**Mus musculus Akap5 – A-kinase anchor protein 5 [D3YVF0]**

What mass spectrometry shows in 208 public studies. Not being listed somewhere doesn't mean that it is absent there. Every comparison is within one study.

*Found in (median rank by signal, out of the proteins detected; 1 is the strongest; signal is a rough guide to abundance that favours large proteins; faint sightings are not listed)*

  striatum	no. 290 of 4700 (11 studies, middle half 230 to 440)
  nucleus accumbens	no. 250 of 1700 (4 studies, 110 to 1000)
  caudate putamen	no. 240 of 1500 (1 study)
  prefrontal cortex	no. 510 of 5600 (4 studies, 260 to 920)
  lung	no. 550 of 5400 (20 studies, middle half 330 to 710)
  forebrain	no. 340 of 1800 (1 study)
  cortex	no. 400 of 2500 (5 studies, 340 to 800)
  cerebral cortex	no. 580 of 4400 (14 studies, middle half 400 to 830)
  medial prefrontal cortex	no. 440 of 2400 (1 study)
  frontal cortex	no. 630 of 4200 (3 studies, 460 to 2500)
  brain interstitial fluid	no. 230 of 510 (1 study)
  hippocampus	no. 780 of 4100 (45 studies, middle half 590 to 1300)
  cultured hippocampal neurons	no. 880 of 4400 (1 study)
  mixed forebrain culture	no. 770 of 3300 (1 study)
  brain	no. 910 of 4400 (45 studies, middle half 540 to 1300)
  primary neurons	no. 1300 of 9200 (1 study)
  dentate gyrus granule cell layer	no. 900 of 3700 (1 study)
  motor cortex	no. 670 of 2100 (1 study)
  hippocampal CA pyramidal cell layer	no. 940 of 3800 (1 study)
  corpus callosum	no. 1200 of 5100 (2 studies, 920 to 1500)
  dentate gyrus	no. 1000 of 3800 (2 studies, 1000 to 1100)
  medial forebrain bundle	no. 810 of 1500 (1 study)
  lung fibroblasts	no. 1800 of 7100 (1 study)
  forebrain excitatory neurons	no. 1500 of 4700 (1 study)
  muscle	no. 1400 of 3500 (1 study)
  lung tumor	no. 1700 of 5000 (2 studies, 1500 to 1800)
  hippocampal slice culture	no. 1100 of 1800 (1 study)
  brainstem	no. 2100 of 5000 (2 studies, 940 to 3300)
  cortical neurons (Mus musculus with West Nile virus)	no. 2200 of 4800 (1 study)
  olfactory bulb	no. 1900 of 3600 (3 studies, 1600 to 3200)
  cortico-hippocampal neurons	no. 2000 of 3800 (1 study)
  midbrain	no. 2400 of 5100 (1 study)
  ventral tegmental area	no. 1900 of 3200 (1 study)
  hippocampal graft (Homo sapiens with Mus musculus)	no. 3000 of 7600 (1 study)
  cortical neurons	no. 2900 of 6000 (5 studies, 600 to 3000)
  hippocampal neurons	no. 3200 of 7300 (2 studies, 2500 to 3900)
  brown adipose tissue	no. 3400 of 7900 (1 study)
  circle of Willis	no. 2400 of 4000 (1 study)
  thalamus	no. 3700 of 8800 (1 study)
  spinal cord	no. 2900 of 5300 (2 studies, 970 to 4700)
  cortical cultures (Mus musculus with Human alphaherpesvirus 1)	no. 2500 of 4100 (1 study)
  cortical cultures	no. 2600 of 4200 (1 study)
  cerebellum	no. 3100 of 5100 (2 studies, 1700 to 4500)
  embryo head	no. 3700 of 7400 (1 study)
  MEF cells	no. 3200 of 5100 (1 study)
  retina	no. 3400 of 5800 (1 study)
  hypothalamus	no. 3900 of 7100 (3 studies, 3000 to 4400)
  cardiac outflow tract	no. 4000 of 6200 (1 study)
  B cells	no. 5200 of 7500 (1 study)

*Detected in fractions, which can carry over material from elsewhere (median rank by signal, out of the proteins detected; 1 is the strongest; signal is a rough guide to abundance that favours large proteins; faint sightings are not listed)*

  lung, nuclear extract	no. 240 of 7400 (1 study)
  forebrain, integral membranes	no. 190 of 1900 (1 study)
  striatum synaptosomes, synaptosomes	no. 230 of 2500 (1 study)
  frontal cortex, synaptosomes	no. 270 of 2800 (1 study)
  lung, soluble fraction	no. 230 of 1900 (1 study)
  lung, insoluble fraction	no. 240 of 2000 (1 study)
  lung, integral membranes	no. 270 of 2200 (1 study)
  brain, membranes	no. 360 of 3900 (3 studies, 320 to 610)
  cerebral cortex, synaptoneurosomes	no. 430 of 5500 (2 studies, 300 to 560)
  cerebral cortex, synaptosomes	no. 470 of 6400 (2 studies, 400 to 550)
  brain, synaptic vesicles	no. 340 of 3100 (1 study)
  brain, synaptoneurosomes	no. 400 of 4300 (1 study)
  hippocampus, synaptic membranes	no. 340 of 2900 (1 study)
  striatum, synaptosomes	no. 430 of 4300 (2 studies, 25 to 840)
  hippocampus, autophagic vesicles	no. 330 of 1800 (1 study)
  brain, extracellular vesicles	no. 480 of 3700 (1 study)
  hippocampus, FACS-sorted mossy fiber synaptosomes	no. 390 of 2400 (1 study)
  brain, synaptosomes	no. 340 of 1800 (1 study)
  striatum, extracellular vesicles	no. 230 of 790 (1 study)
  striatum, synaptic membranes	no. 430 of 2700 (2 studies, 380 to 480)
  hippocampus, synaptosomes	no. 600 of 4800 (5 studies, 520 to 940)
  prefrontal cortex, synaptic membranes	no. 500 of 3100 (1 study)
  cerebral cortex, cytosol	no. 900 of 8200 (1 study)
  hippocampus, cytosol	no. 920 of 7800 (1 study)
  synaptosomes	no. 590 of 3000 (1 study)
  brain, mitochondria	no. 750 of 2700 (2 studies, 690 to 810)

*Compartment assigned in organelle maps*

  plasma membrane	cortical neurons

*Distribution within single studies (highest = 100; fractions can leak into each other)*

  brain 100, liver 12, kidney 9
  lung 100
  brain 100, liver 12, kidney 12
  lung 100, brain 48, stomach 4, spleen 3, down to large intestine 2
  frontal cortex 100, hippocampus 63, olfactory bulb 58, striatum 51, down to cerebellum 3

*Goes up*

  4 weeks vs 1 week of age [brain of C57BL/6J mice]: 2× (n=9)
  Adh5 knockout vs wild type, both bleomycin-treated [lung of adult C57BL/6J mice]: 1.3× (n=3)
  APP NL-G-F knock-in vs wild type, 12 months old [CD11b-positive microglia isolated from cerebrum of mice]: 2.2× (n=3)

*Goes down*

  TLR9 ligand added vs none, in wild-type B cells stimulated with anti-IgM and anti-CD40 [splenic CD23+ B cells from mice, purified and stimulated in vitro]: 8.2× (n=4)
  TLR9 ligand added vs none, in Rock1 knockout B cells stimulated with anti-IgM and anti-CD40 [splenic CD23+ B cells from mice, purified and stimulated in vitro]: 5.2× (n=4)
  high-fat diet vs normal chow diet [interscapular brown adipose tissue of mice]: 1.7× (n=4)
  cyclopiazonic acid (36 h) vs untreated [cranial motor neurons induced from mouse embryonic stem cells]: 1.7× (n=2)
  medium from Atg7 knockout adipocytes vs medium from wild type adipocytes, both on high-fat diet [medium conditioned for 24 h by gonadal white adipose tissue adipocytes from high-fat-diet-fed mice]: 4.2× (n=4)
  bleomycin vs saline, in Vcan heterozygous mice [lung tissue of mice]: 2.8× (n=3)
  bleomycin (21 days) vs PBS, in wild type [lung of adult C57BL/6J mice]: 1.5× (n=3)
  Pkp2 conditional knockout vs control [right ventricle of mice]: 1.6× (n=5)

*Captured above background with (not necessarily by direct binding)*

  Nex-TurboID vs wild type without TurboID [streptavidin pull-downs of biotinylated proteins from brain of adult mice]: 2.5× (n=3)
  TH-Cre;Rosa26-TurboID biotinylated-protein pull-down vs wild-type without TurboID [streptavidin pull-downs from brainstem of adult mice]: quantified only in TurboID mice (n=3)
  Camk2a-TurboID neuron pull-down vs no-TurboID control pull-down [streptavidin pull-downs from cortex of adult mice]: 5.4× (n=3)
  anti-IgLON5 antibody-induced IgLON5 cluster proximity labeling vs control IgG labeling [primary hippocampal neurons from wild-type neonatal mice cultured to DIV12, biotinylated by antibody-guided proximity labeling]: 4× (n=4)

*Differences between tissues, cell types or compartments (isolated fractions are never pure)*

  brain capillary fraction vs whole brain lysate [Mus musculus]: quantified only in whole brain (n=4)
  isolated brain endothelial cells vs full brain tissue [Mus musculus]: 260× lower (n=4)
  cerebellum vs hippocampus, males [Mus musculus synaptic membranes]: 18× lower (n=4)
  cerebellum vs frontal cortex [Mus musculus]: 32× lower (n=8)
  dorsal spinal cord vs dorsal root ganglia [Mus musculus]: quantified only in Spinal cord (n=6)
  hippocampus vs cerebral cortex [Mus musculus]: 1.9× lower (n=16)
  kidney vs brain [Mus musculus]: 11× lower (n=2)
  kidney vs brain [Mus musculus]: 8.5× lower (n=2)
  liver vs brain [Mus musculus]: 8.6× lower (n=2)
  liver vs brain [Mus musculus]: 8.4× lower (n=2)
  lung vs kidney [Mus musculus]: quantified only in lung (n=3)
  lung vs liver, ZT7 [Mus musculus nuclear extract]: quantified only in Lung ZT7 (n=3)
  lung vs liver, ZT10 [Mus musculus nuclear extract]: quantified only in Lung ZT10 (n=3)

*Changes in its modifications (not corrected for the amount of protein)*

  S246 phosphorylation (D3YVF0): high KCl (56 mM, 5 min) vs low KCl (5.6 mM, 5 min) [cultured hippocampal neurons from mouse embryos (DIV21)]: 1.6× lower (n=4)
  S251 phosphorylation (D3YVF0): pilocarpine-induced status epilepticus vs mock treatment, both 4 h after, diazepam given to both [hippocampus of adult male C57BL/6N mice]: 1.4× lower (n=4)
  S251 phosphorylation (D3YVF0): pilocarpine-induced status epilepticus vs mock treatment, both 24 h after, diazepam given to both [hippocampus of adult male C57BL/6N mice]: 1.3× lower (n=4)
  S262 phosphorylation (D3YVF0): 32 °C vs 37 °C, both in 350 mOsm/l medium [quiescent primary lung fibroblasts from mice, grown to confluence in culture]: 1.4× higher (n=2)
  S270 phosphorylation (D3YVF0): pilocarpine-induced status epilepticus vs mock treatment, both 4 h after, diazepam given to both [hippocampus of adult male C57BL/6N mice]: 1.3× higher (n=4)
  S68 phosphorylation (D3YVF0): pilocarpine-induced status epilepticus vs mock treatment, both 4 h after, diazepam given to both [hippocampus of adult male C57BL/6N mice]: 1.9× higher (n=4)
  S79 phosphorylation (D3YVF0): TrkC D240A;D242A knock-in vs wild type [cortex of 4-6 week-old mice]: 1.4× higher (n=4)
  T220 phosphorylation (D3YVF0): high KCl (56 mM, 5 min) vs low KCl (5.6 mM, 5 min) [cultured hippocampal neurons from mouse embryos (DIV21)]: 1.7× lower (n=4)
  T220 phosphorylation (D3YVF0): pilocarpine-induced status epilepticus vs mock treatment, both 4 h after, diazepam given to both [hippocampus of adult male C57BL/6N mice]: 1.7× lower (n=4)
  T220 phosphorylation (D3YVF0): pilocarpine-induced status epilepticus vs mock treatment, both 24 h after, diazepam given to both [hippocampus of adult male C57BL/6N mice]: 1.4× lower (n=4)
  T220 phosphorylation (D3YVF0): 450 mOsm/l medium vs 350 mOsm/l control, both at 37 °C [quiescent primary lung fibroblasts from mice, grown to confluence in culture]: 1.3× lower (n=2)
  T220 phosphorylation (D3YVF0): 32 °C vs 37 °C, both in 350 mOsm/l medium [quiescent primary lung fibroblasts from mice, grown to confluence in culture]: 2× higher (n=2)
  T266 phosphorylation (D3YVF0): pilocarpine-induced status epilepticus vs mock treatment, both 4 h after, diazepam given to both [hippocampus of adult male C57BL/6N mice]: 1.3× higher (n=4)
  T62 phosphorylation (D3YVF0): pilocarpine-induced status epilepticus vs mock treatment, both 24 h after, diazepam given to both [hippocampus of adult male C57BL/6N mice]: 1.4× lower (n=4)